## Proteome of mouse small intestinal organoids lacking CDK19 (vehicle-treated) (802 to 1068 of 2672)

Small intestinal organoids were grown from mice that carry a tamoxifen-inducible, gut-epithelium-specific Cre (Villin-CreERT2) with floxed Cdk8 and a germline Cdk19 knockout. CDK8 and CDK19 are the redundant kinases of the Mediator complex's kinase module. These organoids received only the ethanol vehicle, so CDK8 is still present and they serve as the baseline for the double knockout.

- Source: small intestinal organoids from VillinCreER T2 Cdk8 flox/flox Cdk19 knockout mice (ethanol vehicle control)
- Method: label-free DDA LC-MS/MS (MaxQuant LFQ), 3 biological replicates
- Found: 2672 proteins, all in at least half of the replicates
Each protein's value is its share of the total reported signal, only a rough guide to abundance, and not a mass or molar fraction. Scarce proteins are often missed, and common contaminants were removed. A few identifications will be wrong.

Symbol,Protein id,Amount (%)
Phpt1,Q9DAK9,0.018
Ssrp1,Q08943,0.018
Stoml2,Q99JB2,0.018
Mt1,P02802,0.018
Chdh,Q8BJ64,0.018
Aoc1,Q8JZQ5,0.018
Cda,P56389,0.018
Ehhadh,Q9DBM2,0.018
Dnpep,Q9Z2W0,0.018
Api5,O35841,0.018
Nap1l1,P28656,0.017
Gcn1,E9PVA8,0.017
Ruvbl1,P60122,0.017
Acads,Q07417,0.017
Psmd4,O35226,0.017
Lamp1,P11438,0.017
Fmo5,P97872,0.017
Glod4,Q9CPV4,0.017
Gcat,O88986,0.017
Smc1a,Q9CU62,0.017
Supt16h,Q920B9,0.017
Ide,Q9JHR7,0.017
Mgst3,Q9CPU4,0.017
Rtn3,Q9ES97,0.017
Psmb5,O55234,0.017
Cast,P51125,0.017
Eif4a3,Q91VC3,0.017
Fen1,P39749,0.017
Fkbp1a,P26883,0.017
Cnpy2,Q9QXT0,0.017
Eif4h,Q9WUK2,0.017
Ldlr,P35951,0.017
Etfdh,Q921G7,0.017
Elob,P62869,0.017
Xpo1,Q6P5F9,0.017
Slc3a2,P10852,0.017
Mmp7,Q10738,0.017
Ndufa10,Q99LC3,0.017
Cyp2d26,Q8CIM7,0.016
Clint1,Q99KN9,0.016
Eif5b,Q05D44,0.016
Gpx2,Q9JHC0,0.016
Rpl35,Q6ZWV7,0.016
Rab2a,P53994,0.016
Ehd1,Q9WVK4,0.016
Psmc5,P62196,0.016
Sh3gl1,Q62419,0.016
Hsd17b12,O70503,0.016
Psmb7,P70195,0.016
Ppm1g,Q61074,0.016
Psma6,Q9QUM9,0.016
Slc25a24,Q8BMD8,0.016
Dhrs1,Q99L04,0.016
Atp6v1a,P50516,0.016
Tomm22,Q9CPQ3,0.016
Nomo1,Q6GQT9,0.016
Rpl30,P62889,0.016
Srsf5,O35326,0.016
Rsl1d1,Q8BVY0,0.016
Tmed9,Q99KF1,0.016
Lman2,Q9DBH5,0.016
Ndufs2,Q91WD5,0.016
Dynll2,Q9D0M5,0.016
Tm9sf2,P58021,0.016
Fis1,Q9CQ92,0.016
Gna11,P21278,0.016
Rbm25,B2RY56,0.016
Hexb,P20060,0.016
Sdcbp,O08992,0.016
Erp29,P57759,0.016
Hsph1,Q61699,0.016
Txndc17,Q9CQM5,0.016
Pacsin2,Q9WVE8,0.015
Ilf3,Q9Z1X4,0.015
Aprt,P08030,0.015
Rac1/Rac3/Rac2,P63001,0.015
Rpl29,P47915,0.015
Top2a,Q01320,0.015
Psmd7,P26516,0.015
Cd63,P41731,0.015
Vdac3,Q60931,0.015
Oxct1,Q9D0K2,0.015
Hprt1,P00493,0.015
Rcc2,Q8BK67,0.015
Prom1,O54990,0.015
Atp5mg,Q9CPQ8,0.015
Eif2a,Q8BJW6,0.015
Iars2,Q8BIJ6,0.015
Nudc,O35685,0.015
Mrpl43,Q99N89,0.015
Tmed10,Q9D1D4,0.015
Mgst1,Q91VS7,0.015
S100a11,P50543,0.015
Slc25a1,Q8JZU2,0.015
Psmd6,Q99JI4,0.015
Psma2,P49722,0.015
Chmp4b,Q9D8B3,0.015
Aldh3a2,P47740,0.015
Farsb,Q9WUA2,0.015
Smarca5,Q91ZW3,0.015
Pgrmc2,Q80UU9,0.015
Ptms,Q9D0J8,0.015
Tars1,Q9D0R2,0.015
Rpl35a,O55142,0.015
Ube2v2,Q9D2M8,0.015
Hnrnpul1,Q8VDM6,0.015
Rbm47,Q91WT8,0.015
Rbmxl1,Q91VM5,0.015
Puf60,Q3UEB3,0.015
Dlat,Q8BMF4,0.015
Mat2a,Q3THS6,0.015
Eloc,P83940,0.015
Pfas,Q5SUR0,0.015
Ddx39a,Q8VDW0,0.015
Csnk2b,P67871,0.015
Nsf,P46460,0.015
Ace2,Q8R0I0,0.014
Abce1,P61222,0.014
Prrc2c,Q3TLH4,0.014
Cdv3,Q4VAA2,0.014
Fkbp3,Q62446,0.014
Dnajb11,Q99KV1,0.014
Gsta3,P30115,0.014
Cyp2s1,Q9DBX6,0.014
Plgrkt,Q9D3P8,0.014
Ndufs3,Q9DCT2,0.014
Cpsf6,Q6NVF9,0.014
Ccdc47,Q9D024,0.014
Hmgn5,Q9JL35,0.014
Sult1d1,Q3UZZ6,0.014
Ubxn1,Q922Y1,0.014
Snrpa,Q62189,0.014
Arpc2,Q9CVB6,0.014
Mapk3,Q63844,0.014
Atad3a,Q925I1,0.014
Ndufb4,Q9CQC7,0.014
Tpp2,Q64514,0.014
Lpp,Q8BFW7,0.014
Psmb2,Q9R1P3,0.014
Ube2k,P61087,0.014
Grhpr,Q91Z53,0.014
Coro1b,Q9WUM3,0.014
Ftl1,P29391,0.014
FAM120A,Q6A0A9,0.014
Atp6v1b2,P62814,0.014
Sub1,P11031,0.014
Ddx17,Q501J6,0.014
Gss,P51855,0.014
Rab1a,P62821,0.014
Eif1ax,Q8BMJ3,0.014
Ddt,O35215,0.014
Pepd,Q11136,0.014
Gale,Q8R059,0.014
Sec13,Q9D1M0,0.014
Tbca,P48428,0.013
Atp5mk,Q78IK2,0.013
Eif3m,Q99JX4,0.013
Farsa,Q8C0C7,0.013
Epb41l2,O70318,0.013
Hk2,O08528,0.013
Tra2b,P62996,0.013
Ktn1,Q61595,0.013
Ube2d3/Ube2d2,P61079,0.013
Tnpo1,Q8BFY9,0.013
Cltb,Q6IRU5,0.013
Cdc5l,Q6A068,0.013
Ndufs8,Q8K3J1,0.013
Uba2,Q9Z1F9,0.013
Efhd2,Q9D8Y0,0.013
Ranbp2,Q9ERU9,0.013
Dnm1l,Q8K1M6,0.013
Dhx15,O35286,0.013
Cacybp,Q9CXW3,0.013
Ssr4,Q62186,0.013
Actr1a,P61164,0.013
F11r,O88792,0.013
Coro1c,Q9WUM4,0.013
Gnb1,P62874,0.013
Psmd12,Q9D8W5,0.013
Bzw1,Q9CQC6,0.013
Tmod3,Q9JHJ0,0.013
Son,Q9QX47,0.013
Sar1b,Q9CQC9,0.013
Add1,Q9QYC0,0.013
Chchd2,Q9D1L0,0.013
Eif4e,P63073,0.013
Rbm39,Q8VH51,0.013
Ddb1,Q3U1J4,0.013
Pgm2,Q7TSV4,0.013
Dnm2,P39054,0.013
Luc7l3,Q5SUF2,0.013
Gspt1,Q8R050,0.013
Dnmt1,P13864,0.013
Idh3g,P70404,0.013
Nr3c1,P06537,0.013
Arpc3,Q9JM76,0.013
Eif3k,Q9DBZ5,0.013
Cenpv,Q9CXS4,0.013
Sec23a,Q01405,0.013
Hdac1,O09106,0.013
Snw1,Q9CSN1,0.012
Tuba4a,P68368,0.012
Upf1,Q9EPU0,0.012
Guca2a,P33680,0.012
Pdap1,Q3UHX2,0.012
Ndufa7,Q9Z1P6,0.012
Ndufa5,Q9CPP6,0.012
Stt3a,P46978,0.012
Septin5,Q9Z2Q6,0.012
Psmb6,Q60692,0.012
Abcd3,P55096,0.012
Cyp3a13,Q64464,0.012
Sypl1,O09117,0.012
Txnrd1,Q9JMH6,0.012
Kpna2,P52293,0.012
Nutf2,P61971,0.012
Larp4,Q8BWW4,0.012
Btf3l4,Q9CQH7,0.012
Gmps,Q3THK7,0.012
Arhgap1,Q5FWK3,0.012
Uchl3/Uchl4,Q9JKB1,0.012
Ap2b1,Q9DBG3,0.012
Lyar,Q08288,0.012
Ptbp3,Q8BHD7,0.012
Ndufa2,Q9CQ75,0.012
Hcfc1,Q61191,0.012
Fhl2,O70433,0.012
Ddx6,P54823,0.012
Pnn,O35691,0.012
Mapre1,Q61166,0.012
Vps4b,P46467,0.012
Csnk2a1,Q60737,0.012
Decr1,Q9CQ62,0.012
Adsl,P54822,0.012
Psma4,Q9R1P0,0.012
Hmgb3,O54879,0.012
Bri3bp,Q8BXV2,0.012
Gatd3,Q9D172,0.012
Ndufa12,Q7TMF3,0.012
Ubtf,P25976,0.012
Ppp6r3,Q922D4,0.012
Gorasp2,Q99JX3,0.012
Tsfm,Q9CZR8,0.012
Mep1b,Q61847,0.012
Ap2a2,P17427,0.012
Nup62,Q63850,0.012
Septin9,Q80UG5,0.012
Cdc37,Q61081,0.012
Ifi27l2b,Q8VC49,0.012
Mcu,Q3UMR5,0.012
Atp5mf,P56135,0.012
Rap1a,P62835,0.012
Mtpn,P62774,0.012
Timm8a1,Q9WVA2,0.012
Pgp,Q8CHP8,0.011
G3bp2,P97379,0.011
Prps1,Q9D7G0,0.011
Pds5a,Q6A026,0.011
Psma3,O70435,0.011
Uchl5,Q9WUP7,0.011
Septin11,Q8C1B7,0.011
Ubqln1,Q8R317,0.011
Lamb2,Q61292,0.011
B4galnt2,Q09199,0.011
Sec61a1,P61620,0.011
Tcof1,O08784,0.011
Gdpd1,Q9CRY7,0.011